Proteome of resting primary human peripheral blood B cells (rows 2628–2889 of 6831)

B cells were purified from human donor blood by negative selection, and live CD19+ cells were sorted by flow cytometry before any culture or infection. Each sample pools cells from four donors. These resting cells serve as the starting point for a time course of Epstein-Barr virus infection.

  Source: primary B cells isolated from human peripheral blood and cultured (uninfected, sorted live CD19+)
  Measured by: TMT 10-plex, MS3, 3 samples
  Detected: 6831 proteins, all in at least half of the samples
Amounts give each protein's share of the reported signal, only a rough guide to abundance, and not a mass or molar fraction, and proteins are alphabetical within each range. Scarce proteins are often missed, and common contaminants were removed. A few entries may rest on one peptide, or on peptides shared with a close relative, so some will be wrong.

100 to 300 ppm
gene_name	accession	name
ABHD17A	Q96GS6	Alpha/beta hydrolase domain-containing protein 17A
CASC3	O15234	Protein CASC3
CEP290	O15078	Centrosomal protein of 290 kDa
HDAC7	Q8WUI4	Histone deacetylase 7
HSPA6	P17066	Heat shock 70 kDa protein 6
MRPL30	Q8TCC3	Large ribosomal subunit protein uL30m
NAPG	Q99747	Gamma-soluble NSF attachment protein
NIF3L1	Q9GZT8	NIF3-like protein 1
NUDT21	O43809	Cleavage and polyadenylation specificity factor subunit 5
PLCL2	Q9UPR0	Inactive phospholipase C-like protein 2
POLD1	P28340	DNA polymerase delta catalytic subunit
RBL2	Q08999	Retinoblastoma-like protein 2
RTN4IP1	Q8WWV3	NAD(P)H oxidoreductase RTN4IP1, mitochondrial
STT3A	P46977	Dolichyl-diphosphooligosaccharide--protein glycosyltransferase subunit STT3A
ZNF280C	Q8ND82	Zinc finger protein 280C

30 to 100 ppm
gene_name	protein_id	protein
ABCB1	P08183	ATP-dependent translocase ABCB1
ACSF2	Q96CM8	Medium-chain acyl-CoA ligase ACSF2, mitochondrial
ADGRE5	P48960	Adhesion G protein-coupled receptor E5
ADO	Q96SZ5	2-aminoethanethiol dioxygenase
AFF4	Q9UHB7	AF4/FMR2 family member 4
ALDH1B1	P30837	Aldehyde dehydrogenase X, mitochondrial
ALG1	Q9BT22	Chitobiosyldiphosphodolichol beta-mannosyltransferase
ALKBH5	Q6P6C2	RNA demethylase ALKBH5
ANAPC1	Q9H1A4	Anaphase-promoting complex subunit 1
ANKRD11	Q6UB99	Ankyrin repeat domain-containing protein 11
ARAF	P10398	Serine/threonine-protein kinase A-Raf
ARHGAP5	Q13017	Rho GTPase-activating protein 5
ASL	P04424	Argininosuccinate lyase
ASXL2	Q76L83	Putative Polycomb group protein ASXL2
ATE1	O95260	Arginyl-tRNA--protein transferase 1
ATF1	P18846	Cyclic AMP-dependent transcription factor ATF-1
ATP13A1	Q9HD20	Endoplasmic reticulum transmembrane helix translocase
ATP5F1D	P30049	ATP synthase F(1) complex subunit delta, mitochondrial
ATXN3	P54252	Ataxin-3
BCKDHB	P21953	2-oxoisovalerate dehydrogenase subunit beta, mitochondrial
BCR	P11274	Breakpoint cluster region protein
BLOC1S2	Q6QNY1	Biogenesis of lysosome-related organelles complex 1 subunit 2
C1orf167	Q5SNV9	Uncharacterized protein C1orf167
C2orf49	Q9BVC5	Ashwin
CALU	O43852	Calumenin
CASP7	P55210	Caspase-7
CASP8	Q14790	Caspase-8
CBX7	O95931	Chromobox protein homolog 7
CCDC32	Q9BV29	Coiled-coil domain-containing protein 32
CCDC88A	Q3V6T2	Girdin
CD2BP2	O95400	CD2 antigen cytoplasmic tail-binding protein 2
CDC27	P30260	Cell division cycle protein 27 homolog
CEP162	Q5TB80	Centrosomal protein of 162 kDa
CHUK	O15111	Inhibitor of nuclear factor kappa-B kinase subunit alpha
CLCC1	Q96S66	Chloride channel CLIC-like protein 1
CLK1	P49759	Dual specificity protein kinase CLK1
CLPB	Q9H078	Mitochondrial disaggregase
CNN3	Q15417	Calponin-3
COG3	Q96JB2	Conserved oligomeric Golgi complex subunit 3
COG5	Q9UP83	Conserved oligomeric Golgi complex subunit 5
COG7	P83436	Conserved oligomeric Golgi complex subunit 7
CRACR2A	Q9BSW2	EF-hand calcium-binding domain-containing protein 4B
CRKL	P46109	Crk-like protein
CTSS	P25774	Cathepsin S
CTSZ	Q9UBR2	Cathepsin Z
DARS2	Q6PI48	Aspartate--tRNA ligase, mitochondrial
DCUN1D5	Q9BTE7	DCN1-like protein 5
DDHD2	O94830	Triacylglycerol hydrolase DDHD2
DDX10	Q13206	Probable ATP-dependent RNA helicase DDX10
DDX20	Q9UHI6	Probable ATP-dependent RNA helicase DDX20
DENND2D	Q9H6A0	DENN domain-containing protein 2D
DHX36	Q9H2U1	ATP-dependent DNA/RNA helicase DHX36
DIAPH2	O60879	Protein diaphanous homolog 2
DIS3L2	Q8IYB7	DIS3-like exonuclease 2
DNAAF10	Q96MX6	Dynein axonemal assembly factor 10
DNAJB2	P25686	DnaJ homolog subfamily B member 2
DPF2	Q92785	Zinc finger protein ubi-d4
DRG1	Q9Y295	Developmentally-regulated GTP-binding protein 1
DTYMK	P23919	Thymidylate kinase
ECE1	P42892	Endothelin-converting enzyme 1
EEF1B2	P24534	Elongation factor 1-beta
EHD4	Q9H223	EH domain-containing protein 4
EIF2B1	Q14232	Translation initiation factor eIF2B subunit alpha
EIF2B4	Q9UI10	Translation initiation factor eIF2B subunit delta
ELF2	Q15723	ETS-related transcription factor Elf-2
ELP2	Q6IA86	Elongator complex protein 2
ELP4	Q96EB1	Elongator complex protein 4
EMC1	Q8N766	ER membrane protein complex subunit 1
ERCC2	P18074	General transcription and DNA repair factor IIH helicase subunit XPD
EXOC7	Q9UPT5	Exocyst complex component 7
EXOG	Q9Y2C4	Nuclease EXOG, mitochondrial
EXOSC3	Q9NQT5	Exosome complex component RRP40
FDXR	P22570	NADPH:adrenodoxin oxidoreductase, mitochondrial
FIP1L1	Q6UN15	Pre-mRNA 3'-end-processing factor FIP1
FKBP2	P26885	Peptidyl-prolyl cis-trans isomerase FKBP2
FMR1	Q06787	Fragile X messenger ribonucleoprotein 1
FYCO1	Q9BQS8	FYVE and coiled-coil domain-containing protein 1
GALK2	Q01415	N-acetylgalactosamine kinase
GALT	P07902	Galactose-1-phosphate uridylyltransferase
GANC	Q8TET4	Neutral alpha-glucosidase C
GFUS	Q13630	GDP-L-fucose synthase
GLE1	Q53GS7	mRNA export factor GLE1
GNB2	P62879	Guanine nucleotide-binding protein G(I)/G(S)/G(T) subunit beta-2
GRAMD4	Q6IC98	GRAM domain-containing protein 4
GTF3A	Q92664	Transcription factor IIIA
GTPBP1	O00178	GTP-binding protein 1
HAUS6	Q7Z4H7	HAUS augmin-like complex subunit 6
HDAC6	Q9UBN7	Protein deacetylase HDAC6
HECTD4	Q9Y4D8	Probable E3 ubiquitin-protein ligase HECTD4
HIP1	O00291	Huntingtin-interacting protein 1
HIRA	P54198	Protein HIRA
HIRIP3	Q9BW71	HIRA-interacting protein 3
HLA-DQA1	P01909	HLA class II histocompatibility antigen, DQ alpha 1 chain
HLA-DQB1	P01920	HLA class II histocompatibility antigen, DQ beta 1 chain
HSD17B10	Q99714	3-hydroxyacyl-CoA dehydrogenase type-2
ICAM3	P32942	Intercellular adhesion molecule 3
IDE	P14735	Insulin-degrading enzyme
INTS6	Q9UL03	Integrator complex subunit 6
JAK3	P52333	Tyrosine-protein kinase JAK3
KDM2B	Q8NHM5	Lysine-specific demethylase 2B
KDM3A	Q9Y4C1	Lysine-specific demethylase 3A
KIF20B	Q96Q89	Kinesin-like protein KIF20B
LCLAT1	Q6UWP7	Lysocardiolipin acyltransferase 1
LCMT1	Q9UIC8	Leucine carboxyl methyltransferase 1
LCOR	Q96JN0	Ligand-dependent corepressor
LPIN1	Q14693	Phosphatidate phosphatase LPIN1
LRCH1	Q9Y2L9	Leucine-rich repeat and calponin homology domain-containing protein 1
LRRC40	Q9H9A6	Leucine-rich repeat-containing protein 40
LRRFIP2	Q9Y608	Leucine-rich repeat flightless-interacting protein 2
M6PR	P20645	Cation-dependent mannose-6-phosphate receptor
MAN1A1	P33908	Mannosyl-oligosaccharide 1,2-alpha-mannosidase IA
MAP3K2	Q9Y2U5	Mitogen-activated protein kinase kinase kinase 2
MAP3K7	O43318	Mitogen-activated protein kinase kinase kinase 7
MAP4K2	Q12851	Mitogen-activated protein kinase kinase kinase kinase 2
MAPK14	Q16539	Mitogen-activated protein kinase 14
MBOAT7	Q96N66	Membrane-bound acylglycerophosphatidylinositol O-acyltransferase MBOAT7
MCUB	Q9NWR8	Calcium uniporter regulatory subunit MCUb, mitochondrial
MIER1	Q8N108	Mesoderm induction early response protein 1
MOB3A	Q96BX8	MOB kinase activator 3A
MPI	P34949	Mannose-6-phosphate isomerase
MRPS22	P82650	Small ribosomal subunit protein mS22
MTR	Q99707	Methionine synthase
MTX2	O75431	Metaxin-2
MX1	P20591	Interferon-induced GTP-binding protein Mx1
NAA25	Q14CX7	N-alpha-acetyltransferase 25, NatB auxiliary subunit
NACC1	Q96RE7	Nucleus accumbens-associated protein 1
NAP1L4	Q99733	Nucleosome assembly protein 1-like 4
NDUFS6	O75380	NADH dehydrogenase [ubiquinone] iron-sulfur protein 6, mitochondrial
NELFB	Q8WX92	Negative elongation factor B
NEPRO	Q6NW34	Nucleolus and neural progenitor protein
NF2	P35240	Merlin
NHLRC2	Q8NBF2	NHL repeat-containing protein 2
NKTR	P30414	NK-tumor recognition protein
NOB1	Q9ULX3	RNA-binding protein NOB1
NOC2L	Q9Y3T9	Nucleolar complex protein 2 homolog
NOP53	Q9NZM5	Ribosome biogenesis protein NOP53
NPAT	Q14207	Protein NPAT
NPTN	Q9Y639	Neuroplastin
NSD1	Q96L73	Histone-lysine N-methyltransferase, H3 lysine-36 specific
NSD2	O96028	Histone-lysine N-methyltransferase NSD2
NT5DC1	Q5TFE4	5'-nucleotidase domain-containing protein 1
NUDT9	Q9BW91	ADP-ribose pyrophosphatase, mitochondrial
NUP37	Q8NFH4	Nucleoporin Nup37
OAS2	P29728	2'-5'-oligoadenylate synthase 2
OCIAD1	Q9NX40	OCIA domain-containing protein 1
ODF2	Q5BJF6	Outer dense fiber protein 2
OPA3	Q9H6K4	Optic atrophy 3 protein
OS9	Q13438	Protein OS-9
PCCB	P05166	Propionyl-CoA carboxylase beta chain, mitochondrial
PCTP	Q9UKL6	Phosphatidylcholine transfer protein
PDIA6	Q15084	Protein disulfide-isomerase A6
PEA15	Q15121	Astrocytic phosphoprotein PEA-15
PELP1	Q8IZL8	Proline-, glutamic acid- and leucine-rich protein 1
PEX14	O75381	Peroxisomal membrane protein PEX14
PIK3C3	Q8NEB9	Phosphatidylinositol 3-kinase catalytic subunit type 3
PLXNC1	O60486	Plexin-C1
PMPCA	Q10713	Mitochondrial-processing peptidase subunit alpha
POLR1E	Q9GZS1	DNA-directed RNA polymerase I subunit RPA49
PPHLN1	Q8NEY8	Periphilin-1
PPID	Q08752	Peptidyl-prolyl cis-trans isomerase D
PPIL3	Q9H2H8	Peptidyl-prolyl cis-trans isomerase-like 3
PPP2CA	P67775	Serine/threonine-protein phosphatase 2A catalytic subunit alpha isoform
PPP6R3	Q5H9R7	Serine/threonine-protein phosphatase 6 regulatory subunit 3
PQBP1	O60828	Polyglutamine-binding protein 1
PRDX4	Q13162	Peroxiredoxin-4
PSMA2	P25787	Proteasome subunit alpha type-2
PSMD10	O75832	26S proteasome non-ATPase regulatory subunit 10
PSMD8	P48556	26S proteasome non-ATPase regulatory subunit 8
PTPRJ	Q12913	Receptor-type tyrosine-protein phosphatase eta
PWP2	Q15269	Periodic tryptophan protein 2 homolog
QRSL1	Q9H0R6	Glutamyl-tRNA(Gln) amidotransferase subunit A, mitochondrial
RAB1B	Q9H0U4	Ras-related protein Rab-1B
RAB22A	Q9UL26	Ras-related protein Rab-22A
RAB30	Q15771	Ras-related protein Rab-30
RAB8A	P61006	Ras-related protein Rab-8A
RAD54L2	Q9Y4B4	Helicase ARIP4
RAPH1	Q70E73	Ras-associated and pleckstrin homology domains-containing protein 1
RBIS	Q8N0T1	Ribosomal biogenesis factor
RBM3	P98179	RNA-binding protein 3
RBM45	Q8IUH3	RNA-binding protein 45
RBM8A	Q9Y5S9	RNA-binding protein 8A
REXO4	Q9GZR2	RNA exonuclease 4
RFC4	P35249	Replication factor C subunit 4
RINT1	Q6NUQ1	RAD50-interacting protein 1
RIOX2	Q8IUF8	Ribosomal oxygenase 2
RNF113A	O15541	E3 ubiquitin-protein ligase RNF113A
RNF25	Q96BH1	E3 ubiquitin-protein ligase RNF25
RPL35	P42766	Large ribosomal subunit protein uL29
RPS26	P62854	Small ribosomal subunit protein eS26
RPS28	P62857	Small ribosomal subunit protein eS28
RPSA	P08865	Small ribosomal subunit protein uS2
RREB1	Q92766	Ras-responsive element-binding protein 1
RXRB	P28702	Retinoic acid receptor RXR-beta
SAAL1	Q96ER3	Protein SAAL1
SAMM50	Q9Y512	Sorting and assembly machinery component 50 homolog
SAMSN1	Q9NSI8	SAM domain-containing protein SAMSN-1
SASH3	O75995	SAM and SH3 domain-containing protein 3
SCPEP1	Q9HB40	Retinoid-inducible serine carboxypeptidase
SFSWAP	Q12872	Splicing factor, suppressor of white-apricot homolog
SFXN1	Q9H9B4	Sideroflexin-1
SIRT5	Q9NXA8	NAD-dependent protein deacylase sirtuin-5, mitochondrial
SKP1	P63208	S-phase kinase-associated protein 1
SLC25A20	O43772	Mitochondrial carnitine/acylcarnitine carrier protein
SLFN5	Q08AF3	Schlafen family member 5
SMARCAD1	Q9H4L7	SWI/SNF-related matrix-associated actin-dependent regulator of chromatin subfamily A containing DEAD/H box 1
SMARCAL1	Q9NZC9	SWI/SNF-related matrix-associated actin-dependent regulator of chromatin subfamily A-like protein 1
SMG7	Q92540	Nonsense-mediated mRNA decay factor SMG7
SMG8	Q8ND04	Nonsense-mediated mRNA decay factor SMG8
SNX8	Q9Y5X2	Sorting nexin-8
SPAST	Q9UBP0	Spastin
SPECC1	Q5M775	Cytospin-B
SPTBN4	Q9H254	Spectrin beta chain, non-erythrocytic 4
ST6GAL1	P15907	Beta-galactoside alpha-2,6-sialyltransferase 1
STARD10	Q9Y365	START domain-containing protein 10
STAU1	O95793	Double-stranded RNA-binding protein Staufen homolog 1
STEEP1	Q9H5V9	STING ER exit protein
STK25	O00506	Serine/threonine-protein kinase 25
STRAP	Q9Y3F4	Serine-threonine kinase receptor-associated protein
STT3B	Q8TCJ2	Dolichyl-diphosphooligosaccharide--protein glycosyltransferase subunit STT3B
SYTL1	Q8IYJ3	Synaptotagmin-like protein 1
TAF2	Q6P1X5	Transcription initiation factor TFIID subunit 2
TAF5	Q15542	Transcription initiation factor TFIID subunit 5
TAP1	Q03518	Antigen peptide transporter 1
TAX1BP1	Q86VP1	Tax1-binding protein 1
TBC1D10A	Q9BXI6	TBC1 domain family member 10A
TGFBRAP1	Q8WUH2	Transforming growth factor-beta receptor-associated protein 1
TIMM13	Q9Y5L4	Mitochondrial import inner membrane translocase subunit Tim13
TIMM9	Q9Y5J7	Mitochondrial import inner membrane translocase subunit Tim9
TLK2	Q86UE8	Serine/threonine-protein kinase tousled-like 2
TMX1	Q9H3N1	Thioredoxin-related transmembrane protein 1
TRAP1	Q12931	Heat shock protein 75 kDa, mitochondrial
TRIM65	Q6PJ69	E3 ubiquitin-protein ligase TRIM65
TRMT5	Q32P41	tRNA (guanine(37)-N(1))-methyltransferase
TSR1	Q2NL82	Pre-rRNA-processing protein TSR1 homolog
TWF2	Q6IBS0	Twinfilin-2
UACA	Q9BZF9	Uveal autoantigen with coiled-coil domains and ankyrin repeats
URI1	O94763	Unconventional prefoldin RPB5 interactor 1
USP34	Q70CQ2	Ubiquitin carboxyl-terminal hydrolase 34
VAC14	Q08AM6	Protein VAC14 homolog
VRK3	Q8IV63	Serine/threonine-protein kinase VRK3
WDR59	Q6PJI9	GATOR2 complex protein WDR59
YKT6	O15498	Synaptobrevin homolog YKT6
ZNF330	Q9Y3S2	Zinc finger protein 330
ZNF644	Q9H582	Zinc finger protein 644
ZNF687	Q8N1G0	Zinc finger protein 687
ZNF740	Q8NDX6	Zinc finger protein 740
ZSCAN26	Q16670	Zinc finger and SCAN domain-containing protein 26